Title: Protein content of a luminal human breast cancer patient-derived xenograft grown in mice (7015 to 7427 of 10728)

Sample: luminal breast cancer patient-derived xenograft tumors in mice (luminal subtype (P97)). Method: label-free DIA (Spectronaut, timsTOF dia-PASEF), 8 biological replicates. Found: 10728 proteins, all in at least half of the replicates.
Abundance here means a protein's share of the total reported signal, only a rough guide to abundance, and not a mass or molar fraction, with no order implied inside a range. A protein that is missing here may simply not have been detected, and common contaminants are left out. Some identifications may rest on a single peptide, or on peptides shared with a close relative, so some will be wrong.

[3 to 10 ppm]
{"gene": "ACAD11", "organism": "Homo sapiens"}
{"gene": "ACE", "organism": "Homo sapiens"}
{"gene": "Acox3", "organism": "Mus musculus"}
{"gene": "Actn3", "organism": "Mus musculus"}
{"gene": "ACTR8", "organism": "Homo sapiens"}
{"gene": "Acyp2", "organism": "Mus musculus"}
{"gene": "ADA", "organism": "Homo sapiens"}
{"gene": "ADAMTS4", "organism": "Homo sapiens"}
{"gene": "Add3", "organism": "Mus musculus"}
{"gene": "Adpgk", "organism": "Mus musculus"}
{"gene": "Adrm1", "organism": "Mus musculus"}
{"gene": "AGPAT1", "organism": "Homo sapiens"}
{"gene": "AIFM2", "organism": "Homo sapiens"}
{"gene": "Ak2", "organism": "Mus musculus"}
{"gene": "Alg2", "organism": "Mus musculus"}
{"gene": "ALG8", "organism": "Homo sapiens"}
{"gene": "ALS2", "organism": "Homo sapiens"}
{"gene": "Ap3d1", "organism": "Mus musculus"}
{"gene": "Apobec2", "organism": "Mus musculus"}
{"gene": "Apobr", "organism": "Mus musculus"}
{"gene": "Apoo", "organism": "Mus musculus"}
{"gene": "Arhgap22", "organism": "Mus musculus"}
{"gene": "Arhgap25", "organism": "Mus musculus"}
{"gene": "Arhgap45", "organism": "Mus musculus"}
{"gene": "ARHGEF18", "organism": "Homo sapiens"}
{"gene": "Arsb", "organism": "Mus musculus"}
{"gene": "ASAP3", "organism": "Homo sapiens"}
{"gene": "ATAD2B", "organism": "Homo sapiens"}
{"gene": "Atl3", "organism": "Mus musculus"}
{"gene": "Atp13a2", "organism": "Mus musculus"}
{"gene": "ATP13A2", "organism": "Homo sapiens"}
{"gene": "ATP13A3", "organism": "Homo sapiens"}
{"gene": "Atp5pb", "organism": "Mus musculus"}
{"gene": "ATP7B", "organism": "Homo sapiens"}
{"gene": "ATRN", "organism": "Homo sapiens"}
{"gene": "Aven", "organism": "Mus musculus"}
{"gene": "B4GALT3", "organism": "Homo sapiens"}
{"gene": "Babam1", "organism": "Mus musculus"}
{"gene": "Birc6", "organism": "Mus musculus"}
{"gene": "BLTP3B", "organism": "Homo sapiens"}
{"gene": "BLZF1", "organism": "Homo sapiens"}
{"gene": "Bola2", "organism": "Mus musculus"}
{"gene": "BRAF", "organism": "Homo sapiens"}
{"gene": "BTRC", "organism": "Homo sapiens"}
{"gene": "C15orf40", "organism": "Homo sapiens"}
{"gene": "Ca13", "organism": "Mus musculus"}
{"gene": "CAAP1", "organism": "Homo sapiens"}
{"gene": "CACTIN", "organism": "Homo sapiens"}
{"gene": "CAMSAP1", "organism": "Homo sapiens"}
{"gene": "Carhsp1", "organism": "Mus musculus"}
{"gene": "CBX2", "organism": "Homo sapiens"}
{"gene": "CC2D1B", "organism": "Homo sapiens"}
{"gene": "CCDC149", "organism": "Homo sapiens"}
{"gene": "Ccdc90b", "organism": "Mus musculus"}
{"gene": "Ccdc93", "organism": "Mus musculus"}
{"gene": "Ccn2", "organism": "Mus musculus"}
{"gene": "Cd93", "organism": "Mus musculus"}
{"gene": "Cdc16", "organism": "Mus musculus"}
{"gene": "CDKN1B", "organism": "Homo sapiens"}
{"gene": "CDYL2", "organism": "Homo sapiens"}
{"gene": "CEP131", "organism": "Homo sapiens"}
{"gene": "CEP41", "organism": "Homo sapiens"}
{"gene": "CETN3", "organism": "Homo sapiens"}
{"gene": "CHD1L", "organism": "Homo sapiens"}
{"gene": "CHD3", "organism": "Homo sapiens"}
{"gene": "Ciapin1", "organism": "Mus musculus"}
{"gene": "CIC", "organism": "Homo sapiens"}
{"gene": "CINP", "organism": "Homo sapiens"}
{"gene": "CLCC1", "organism": "Homo sapiens"}
{"gene": "CLK2", "organism": "Homo sapiens"}
{"gene": "Clybl", "organism": "Mus musculus"}
{"gene": "COA1", "organism": "Homo sapiens"}
{"gene": "Commd9", "organism": "Mus musculus"}
{"gene": "Copz2", "organism": "Mus musculus"}
{"gene": "CRACR2B", "organism": "Homo sapiens"}
{"gene": "CRIPT", "organism": "Homo sapiens"}
{"gene": "CROT", "organism": "Homo sapiens"}
{"gene": "Crot", "organism": "Mus musculus"}
{"gene": "Ctla2a", "organism": "Mus musculus"}
{"gene": "Ctnna1", "organism": "Mus musculus"}
{"gene": "Dctn4", "organism": "Mus musculus"}
{"gene": "DDX28", "organism": "Homo sapiens"}
{"gene": "Ddx5", "organism": "Mus musculus"}
{"gene": "DDX59", "organism": "Homo sapiens"}
{"gene": "DEGS2", "organism": "Homo sapiens"}
{"gene": "DENND1A", "organism": "Homo sapiens"}
{"gene": "DGKQ", "organism": "Homo sapiens"}
{"gene": "DIO1", "organism": "Homo sapiens"}
{"gene": "DNAJB4", "organism": "Homo sapiens"}
{"gene": "Dnm2", "organism": "Mus musculus"}
{"gene": "DOCK5", "organism": "Homo sapiens"}
{"gene": "DPY19L4", "organism": "Homo sapiens"}
{"gene": "DSN1", "organism": "Homo sapiens"}
{"gene": "DTD2", "organism": "Homo sapiens"}
{"gene": "DVL2", "organism": "Homo sapiens"}
{"gene": "EFCAB14", "organism": "Homo sapiens"}
{"gene": "EIF1AD", "organism": "Homo sapiens"}
{"gene": "Eif3d", "organism": "Mus musculus"}
{"gene": "Eif3j1/Eif3j2", "organism": "Mus musculus"}
{"gene": "Elac2", "organism": "Mus musculus"}
{"gene": "ELF2", "organism": "Homo sapiens"}
{"gene": "Elmo2", "organism": "Mus musculus"}
{"gene": "ELOA", "organism": "Homo sapiens"}
{"gene": "EML1", "organism": "Homo sapiens"}
{"gene": "EML3", "organism": "Homo sapiens"}
{"gene": "Eogt", "organism": "Mus musculus"}
{"gene": "EPB41L1", "organism": "Homo sapiens"}
{"gene": "Epb41l3", "organism": "Mus musculus"}
{"gene": "Epb42", "organism": "Mus musculus"}
{"gene": "Epn1", "organism": "Mus musculus"}
{"gene": "ERCC6L", "organism": "Homo sapiens"}
{"gene": "Etfdh", "organism": "Mus musculus"}
{"gene": "ETV3", "organism": "Homo sapiens"}
{"gene": "Exoc4", "organism": "Mus musculus"}
{"gene": "Exosc9", "organism": "Mus musculus"}
{"gene": "F9", "organism": "Mus musculus"}
{"gene": "FAAH", "organism": "Homo sapiens"}
{"gene": "Fam162a", "organism": "Mus musculus"}
{"gene": "FAM234A", "organism": "Homo sapiens"}
{"gene": "FBXO11", "organism": "Homo sapiens"}
{"gene": "FBXO38", "organism": "Homo sapiens"}
{"gene": "Fermt2", "organism": "Mus musculus"}
{"gene": "Filip1l", "organism": "Mus musculus"}
{"gene": "Flot1", "organism": "Mus musculus"}
{"gene": "FNDC1", "organism": "Homo sapiens"}
{"gene": "GATAD1", "organism": "Homo sapiens"}
{"gene": "Gatad2a", "organism": "Mus musculus"}
{"gene": "GBP2", "organism": "Homo sapiens"}
{"gene": "Gbp3", "organism": "Mus musculus"}
{"gene": "GINS4", "organism": "Homo sapiens"}
{"gene": "Git2", "organism": "Mus musculus"}
{"gene": "Glb1", "organism": "Mus musculus"}
{"gene": "Gmfg", "organism": "Mus musculus"}
{"gene": "Gnai3", "organism": "Mus musculus"}
{"gene": "GNPDA2", "organism": "Homo sapiens"}
{"gene": "GORASP1", "organism": "Homo sapiens"}
{"gene": "GPATCH11", "organism": "Homo sapiens"}
{"gene": "GPR39", "organism": "Homo sapiens"}
{"gene": "GRB7", "organism": "Homo sapiens"}
{"gene": "Gsr", "organism": "Mus musculus"}
{"gene": "Gstt2", "organism": "Mus musculus"}
{"gene": "Guk1", "organism": "Mus musculus"}
{"gene": "H1-2", "organism": "Mus musculus"}
{"gene": "H1-5", "organism": "Mus musculus"}
{"gene": "Hagh", "organism": "Mus musculus"}
{"gene": "HDAC11", "organism": "Homo sapiens"}
{"gene": "HDAC8", "organism": "Homo sapiens"}
{"gene": "HELZ", "organism": "Homo sapiens"}
{"gene": "Hgh1", "organism": "Mus musculus"}
{"gene": "Hmgcl", "organism": "Mus musculus"}
{"gene": "HOMEZ", "organism": "Homo sapiens"}
{"gene": "HPS6", "organism": "Homo sapiens"}
{"gene": "Hsd11b1", "organism": "Mus musculus"}
{"gene": "HSDL1", "organism": "Homo sapiens"}
{"gene": "Hspa2", "organism": "Mus musculus"}
{"gene": "Htatip2", "organism": "Mus musculus"}
{"gene": "IBTK", "organism": "Homo sapiens"}
{"gene": "IFI44", "organism": "Homo sapiens"}
{"gene": "IFI44L", "organism": "Homo sapiens"}
{"gene": "Ifitm3", "organism": "Mus musculus"}
{"gene": "IFT172", "organism": "Homo sapiens"}
{"gene": "IFT81", "organism": "Homo sapiens"}
{"gene": "Iigp1", "organism": "Mus musculus"}
{"gene": "Il16", "organism": "Mus musculus"}
{"gene": "Il1rn", "organism": "Mus musculus"}
{"gene": "INCENP", "organism": "Homo sapiens"}
{"gene": "ING3", "organism": "Homo sapiens"}
{"gene": "INPP5J", "organism": "Homo sapiens"}
{"gene": "IRX5", "organism": "Homo sapiens"}
{"gene": "Isoc2a", "organism": "Mus musculus"}
{"gene": "Itga2b", "organism": "Mus musculus"}
{"gene": "ITGB6", "organism": "Homo sapiens"}
{"gene": "Iws1", "organism": "Mus musculus"}
{"gene": "JMJD4", "organism": "Homo sapiens"}
{"gene": "JUNB", "organism": "Homo sapiens"}
{"gene": "KAT7", "organism": "Homo sapiens"}
{"gene": "KCMF1", "organism": "Homo sapiens"}
{"gene": "KCTD10", "organism": "Homo sapiens"}
{"gene": "KDM6A", "organism": "Homo sapiens"}
{"gene": "KIAA1191", "organism": "Homo sapiens"}
{"gene": "KIF14", "organism": "Homo sapiens"}
{"gene": "KIF20A", "organism": "Homo sapiens"}
{"gene": "L3hypdh", "organism": "Mus musculus"}
{"gene": "Lancl1", "organism": "Mus musculus"}
{"gene": "Lcat", "organism": "Mus musculus"}
{"gene": "Lcp2", "organism": "Mus musculus"}
{"gene": "LRG1", "organism": "Homo sapiens"}
{"gene": "Lrrc40", "organism": "Mus musculus"}
{"gene": "LRRC8D", "organism": "Homo sapiens"}
{"gene": "Ly86", "organism": "Mus musculus"}
{"gene": "MAB21L4", "organism": "Homo sapiens"}
{"gene": "MAD2L1BP", "organism": "Homo sapiens"}
{"gene": "Mamdc2", "organism": "Mus musculus"}
{"gene": "MAP2K3", "organism": "Homo sapiens"}
{"gene": "MAP2K7", "organism": "Homo sapiens"}
{"gene": "MAP4K5", "organism": "Homo sapiens"}
{"gene": "MAPDA", "organism": "Homo sapiens"}
{"gene": "MASTL", "organism": "Homo sapiens"}
{"gene": "Matn2", "organism": "Mus musculus"}
{"gene": "Mbnl2", "organism": "Mus musculus"}
{"gene": "MBOAT2", "organism": "Homo sapiens"}
{"gene": "Mcm6", "organism": "Mus musculus"}
{"gene": "MCRIP2", "organism": "Homo sapiens"}
{"gene": "Mcts2", "organism": "Mus musculus"}
{"gene": "ME3", "organism": "Homo sapiens"}
{"gene": "MED28", "organism": "Homo sapiens"}
{"gene": "Metap1", "organism": "Mus musculus"}
{"gene": "MIB1", "organism": "Homo sapiens"}
{"gene": "Mif4gd", "organism": "Mus musculus"}
{"gene": "Mlec", "organism": "Mus musculus"}
{"gene": "MLKL", "organism": "Homo sapiens"}
{"gene": "Mlkl", "organism": "Mus musculus"}
{"gene": "MT-ND5", "organism": "Homo sapiens"}
{"gene": "MTRR", "organism": "Homo sapiens"}
{"gene": "MYBPC1", "organism": "Homo sapiens"}
{"gene": "MYO19", "organism": "Homo sapiens"}
{"gene": "Myo1b", "organism": "Mus musculus"}
{"gene": "Nae1", "organism": "Mus musculus"}
{"gene": "NBEAL1", "organism": "Homo sapiens"}
{"gene": "Nbeal2", "organism": "Mus musculus"}
{"gene": "NCAPD3", "organism": "Homo sapiens"}
{"gene": "Ncbp2", "organism": "Mus musculus"}
{"gene": "Ndufaf2", "organism": "Mus musculus"}
{"gene": "NDUFAF7", "organism": "Homo sapiens"}
{"gene": "Ndufb4", "organism": "Mus musculus"}
{"gene": "NDUFB7", "organism": "Homo sapiens"}
{"gene": "Nectin4", "organism": "Mus musculus"}
{"gene": "NEIL2", "organism": "Homo sapiens"}
{"gene": "NFKBIB", "organism": "Homo sapiens"}
{"gene": "NKAPD1", "organism": "Homo sapiens"}
{"gene": "NKTR", "organism": "Homo sapiens"}
{"gene": "NME4", "organism": "Homo sapiens"}
{"gene": "NME7", "organism": "Homo sapiens"}
{"gene": "NMES1", "organism": "Homo sapiens"}
{"gene": "Nmes1", "organism": "Mus musculus"}
{"gene": "NOP53", "organism": "Homo sapiens"}
{"gene": "Nrdc", "organism": "Mus musculus"}
{"gene": "NSMCE1", "organism": "Homo sapiens"}
{"gene": "NSMCE3", "organism": "Homo sapiens"}
{"gene": "Nubp2", "organism": "Mus musculus"}
{"gene": "NUDT8", "organism": "Homo sapiens"}
{"gene": "NUF2", "organism": "Homo sapiens"}
{"gene": "Nup133", "organism": "Mus musculus"}
{"gene": "Oas3", "organism": "Mus musculus"}
{"gene": "OIP5", "organism": "Homo sapiens"}
{"gene": "OPA3", "organism": "Homo sapiens"}
{"gene": "Otulin", "organism": "Mus musculus"}
{"gene": "PARL", "organism": "Homo sapiens"}
{"gene": "Parp1", "organism": "Mus musculus"}
{"gene": "Pbxip1", "organism": "Mus musculus"}
{"gene": "Pdxdc1", "organism": "Mus musculus"}
{"gene": "Pfkp", "organism": "Mus musculus"}
{"gene": "Pgm2l1", "organism": "Mus musculus"}
{"gene": "PHC1", "organism": "Homo sapiens"}
{"gene": "PHF10", "organism": "Homo sapiens"}
{"gene": "PHLDA2", "organism": "Homo sapiens"}
{"gene": "PIGBOS1", "organism": "Homo sapiens"}
{"gene": "PIK3CB", "organism": "Homo sapiens"}
{"gene": "Plaat3", "organism": "Mus musculus"}
{"gene": "PLIN5", "organism": "Homo sapiens"}
{"gene": "PLOD2", "organism": "Homo sapiens"}
{"gene": "PLXDC2", "organism": "Homo sapiens"}
{"gene": "Pnn", "organism": "Mus musculus"}
{"gene": "PPIP5K1", "organism": "Homo sapiens"}
{"gene": "PPP1R18", "organism": "Homo sapiens"}
{"gene": "PPP1R37", "organism": "Homo sapiens"}
{"gene": "Ppp6r3", "organism": "Mus musculus"}
{"gene": "Psmb10", "organism": "Mus musculus"}
{"gene": "Psmb3", "organism": "Mus musculus"}
{"gene": "Psmc4", "organism": "Mus musculus"}
{"gene": "PTAR1", "organism": "Homo sapiens"}
{"gene": "PTCD1", "organism": "Homo sapiens"}
{"gene": "Ptk2b", "organism": "Mus musculus"}
{"gene": "PTPRJ", "organism": "Homo sapiens"}
{"gene": "Puf60", "organism": "Mus musculus"}
{"gene": "QSOX2", "organism": "Homo sapiens"}
{"gene": "R3HCC1", "organism": "Homo sapiens"}
{"gene": "RAB17", "organism": "Homo sapiens"}
{"gene": "RAB20", "organism": "Homo sapiens"}
{"gene": "RAB26", "organism": "Homo sapiens"}
{"gene": "RAB29", "organism": "Homo sapiens"}
{"gene": "RABGAP1L", "organism": "Homo sapiens"}
{"gene": "RASSF7", "organism": "Homo sapiens"}
{"gene": "Raver1", "organism": "Mus musculus"}
{"gene": "RB1", "organism": "Homo sapiens"}
{"gene": "RBL1", "organism": "Homo sapiens"}
{"gene": "RBSN", "organism": "Homo sapiens"}
{"gene": "RFXAP", "organism": "Homo sapiens"}
{"gene": "RGP1", "organism": "Homo sapiens"}
{"gene": "RGS3", "organism": "Homo sapiens"}
{"gene": "RHPN2", "organism": "Homo sapiens"}
{"gene": "Rmdn1", "organism": "Mus musculus"}
{"gene": "RMDN2", "organism": "Homo sapiens"}
{"gene": "RNF169", "organism": "Homo sapiens"}
{"gene": "RNF170", "organism": "Homo sapiens"}
{"gene": "ROCK2", "organism": "Homo sapiens"}
{"gene": "RPS19BP1", "organism": "Homo sapiens"}
{"gene": "Rrm1", "organism": "Mus musculus"}
{"gene": "Rtcb", "organism": "Mus musculus"}
{"gene": "Rufy1", "organism": "Mus musculus"}
{"gene": "S100a16", "organism": "Mus musculus"}
{"gene": "SAC3D1", "organism": "Homo sapiens"}
{"gene": "SALL2", "organism": "Homo sapiens"}
{"gene": "SAMD9", "organism": "Homo sapiens"}
{"gene": "SCAF1", "organism": "Homo sapiens"}
{"gene": "Scfd1", "organism": "Mus musculus"}
{"gene": "Sdr39u1", "organism": "Mus musculus"}
{"gene": "Sec23a", "organism": "Mus musculus"}
{"gene": "SELENON", "organism": "Homo sapiens"}
{"gene": "SELENOO", "organism": "Homo sapiens"}
{"gene": "SERPINB8", "organism": "Homo sapiens"}
{"gene": "SH3BP2", "organism": "Homo sapiens"}
{"gene": "SH3RF1", "organism": "Homo sapiens"}
{"gene": "SHKBP1", "organism": "Homo sapiens"}
{"gene": "SIN3B", "organism": "Homo sapiens"}
{"gene": "SLC12A7", "organism": "Homo sapiens"}
{"gene": "SLC17A5", "organism": "Homo sapiens"}
{"gene": "SLC25A44", "organism": "Homo sapiens"}
{"gene": "SLC2A10", "organism": "Homo sapiens"}
{"gene": "SLIT2", "organism": "Homo sapiens"}
{"gene": "SMAP", "organism": "Homo sapiens"}
{"gene": "Smap2", "organism": "Mus musculus"}
{"gene": "Smarca5", "organism": "Mus musculus"}
{"gene": "SMC5", "organism": "Homo sapiens"}
{"gene": "Snap47", "organism": "Mus musculus"}
{"gene": "SNIP1", "organism": "Homo sapiens"}
{"gene": "Snrpa1", "organism": "Mus musculus"}
{"gene": "SNX15", "organism": "Homo sapiens"}
{"gene": "SNX16", "organism": "Homo sapiens"}
{"gene": "SORBS2", "organism": "Homo sapiens"}
{"gene": "Sowahc", "organism": "Mus musculus"}
{"gene": "SOX10", "organism": "Homo sapiens"}
{"gene": "SPECC1", "organism": "Homo sapiens"}
{"gene": "SPICE1", "organism": "Homo sapiens"}
{"gene": "Spp1", "organism": "Mus musculus"}
{"gene": "Spryd4", "organism": "Mus musculus"}
{"gene": "SPTLC3", "organism": "Homo sapiens"}
{"gene": "Stam2", "organism": "Mus musculus"}
{"gene": "STC2", "organism": "Homo sapiens"}
{"gene": "Stk3", "organism": "Mus musculus"}
{"gene": "SYNE3", "organism": "Homo sapiens"}
{"gene": "Synm", "organism": "Mus musculus"}
{"gene": "SYNPO2", "organism": "Homo sapiens"}
{"gene": "SYT7", "organism": "Homo sapiens"}
{"gene": "TAB3", "organism": "Homo sapiens"}
{"gene": "TAF6", "organism": "Homo sapiens"}
{"gene": "Tax1bp3", "organism": "Mus musculus"}
{"gene": "TBC1D20", "organism": "Homo sapiens"}
{"gene": "TBC1D22B", "organism": "Homo sapiens"}
{"gene": "Tbc1d2b", "organism": "Mus musculus"}
{"gene": "Tbc1d8b", "organism": "Mus musculus"}
{"gene": "Tbcd", "organism": "Mus musculus"}
{"gene": "TBL1X", "organism": "Homo sapiens"}
{"gene": "Tgfb1i1", "organism": "Mus musculus"}
{"gene": "THAP12", "organism": "Homo sapiens"}
{"gene": "Timm44", "organism": "Mus musculus"}
{"gene": "Tinagl1", "organism": "Mus musculus"}
{"gene": "Tk2", "organism": "Mus musculus"}
{"gene": "TMEM126B", "organism": "Homo sapiens"}
{"gene": "TMEM201", "organism": "Homo sapiens"}
{"gene": "Tmem263", "organism": "Mus musculus"}
{"gene": "TMEM62", "organism": "Homo sapiens"}
{"gene": "Tp53rkb", "organism": "Mus musculus"}
{"gene": "TPRG1L", "organism": "Homo sapiens"}
{"gene": "Tradd", "organism": "Mus musculus"}
{"gene": "Trim30a", "organism": "Mus musculus"}
{"gene": "TRIM32", "organism": "Homo sapiens"}
{"gene": "TRIP10", "organism": "Homo sapiens"}
{"gene": "TRMT61B", "organism": "Homo sapiens"}
{"gene": "TRUB2", "organism": "Homo sapiens"}
{"gene": "TSC1", "organism": "Homo sapiens"}
{"gene": "TSNARE1", "organism": "Homo sapiens"}
{"gene": "TSPAN15", "organism": "Homo sapiens"}
{"gene": "TTC9", "organism": "Homo sapiens"}
{"gene": "TTF2", "organism": "Homo sapiens"}
{"gene": "TTK", "organism": "Homo sapiens"}
{"gene": "TTYH3", "organism": "Homo sapiens"}
{"gene": "TYSND1", "organism": "Homo sapiens"}
{"gene": "Uap1", "organism": "Mus musculus"}
{"gene": "UBE2J2", "organism": "Homo sapiens"}
{"gene": "UBE3B", "organism": "Homo sapiens"}
{"gene": "Ubl4a", "organism": "Mus musculus"}
{"gene": "Ubxn6", "organism": "Mus musculus"}
{"gene": "Uchl5", "organism": "Mus musculus"}
{"gene": "UPF3A", "organism": "Homo sapiens"}
{"gene": "URGCP", "organism": "Homo sapiens"}
{"gene": "USP25", "organism": "Homo sapiens"}
{"gene": "USP40", "organism": "Homo sapiens"}
{"gene": "USP43", "organism": "Homo sapiens"}
{"gene": "Usp54", "organism": "Mus musculus"}
{"gene": "Vac14", "organism": "Mus musculus"}
{"gene": "VASN", "organism": "Homo sapiens"}
{"gene": "Vezt", "organism": "Mus musculus"}
{"gene": "Vps13b", "organism": "Mus musculus"}
{"gene": "Was", "organism": "Mus musculus"}
{"gene": "Washc5", "organism": "Mus musculus"}
{"gene": "WBP4", "organism": "Homo sapiens"}
{"gene": "WDR7", "organism": "Homo sapiens"}
{"gene": "Wls", "organism": "Mus musculus"}
{"gene": "WRAP53", "organism": "Homo sapiens"}
{"gene": "XXYLT1", "organism": "Homo sapiens"}
{"gene": "Ybx1", "organism": "Mus musculus"}
{"gene": "YIPF2", "organism": "Homo sapiens"}
{"gene": "Zbtb8os", "organism": "Mus musculus"}
{"gene": "ZC3H8", "organism": "Homo sapiens"}
{"gene": "ZER1", "organism": "Homo sapiens"}
{"gene": "ZFAND1", "organism": "Homo sapiens"}
{"gene": "ZFC3H1", "organism": "Homo sapiens"}
{"gene": "ZFP91", "organism": "Homo sapiens"}
{"gene": "ZNFX1", "organism": "Homo sapiens"}
{"gene": "Zpr1", "organism": "Mus musculus"}
{"gene": "ZWILCH", "organism": "Homo sapiens"}
{"gene": "ZYG11B", "organism": "Homo sapiens"}